CELE_H40L08.1 (UBX domain-containing protein) in Caenorhabditis elegans

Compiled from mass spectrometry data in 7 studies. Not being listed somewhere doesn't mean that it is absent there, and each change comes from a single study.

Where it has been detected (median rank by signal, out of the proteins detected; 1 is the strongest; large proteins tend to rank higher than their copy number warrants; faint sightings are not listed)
whole organism — rank 2400 of 5300 (1 study)
young adult — rank 2500 of 5200 (2 studies, 2200 to 2700)
whole animal — rank 2700 of 6000 (1 study)

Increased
single whole adult Caenorhabditis elegans worms | adult day 10 vs adult day 1 | 1.9x (n=10)
single whole adult Caenorhabditis elegans worms | adult day 5 vs adult day 1 | 1.8x (n=11)
insoluble protein aggregates from Caenorhabditis elegans | day 6 vs day 0, wild type | 5x (n=3)
whole adult C. elegans worms | day 15 vs day 1 of adulthood, wild type | 1.6x (n=4)

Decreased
whole adult C. elegans worms | daf-2(e1370) vs wild type, both at day 15 of adulthood | 3.1x (n=4)